# MAN1A1 alpha-1,2-Mannosidase in Macaca mulatta [F6YY29]

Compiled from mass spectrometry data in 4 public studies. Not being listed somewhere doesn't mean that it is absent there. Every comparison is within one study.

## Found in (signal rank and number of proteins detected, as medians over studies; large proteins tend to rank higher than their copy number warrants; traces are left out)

- cerebrospinal fluid	#180 of 750 (1 study)
- seminal plasma	#840 of 1600 (1 study)
- duodenum	#2300 of 5900 (1 study)
- stomach	#2500 of 6600 (1 study)
- pituitary gland	#2800 of 7200 (1 study)
- liver	#2500 of 4900 (1 study)
- pancreas	#3000 of 5300 (1 study)
- cecum	#3300 of 6500 (1 study)

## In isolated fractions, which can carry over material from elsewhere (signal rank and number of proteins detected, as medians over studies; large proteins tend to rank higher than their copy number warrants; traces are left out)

- amniotic fluid, depleted of abundant proteins	#240 of 1300 (1 study)

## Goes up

- elderly (23-27 years) vs juvenile (3 years) — aortic arch of female rhesus macaques — 3.8x (n=4)
- elderly (23-27 years) vs young adult (7-8 years) — aortic arch of female rhesus macaques — 2.3x (n=4)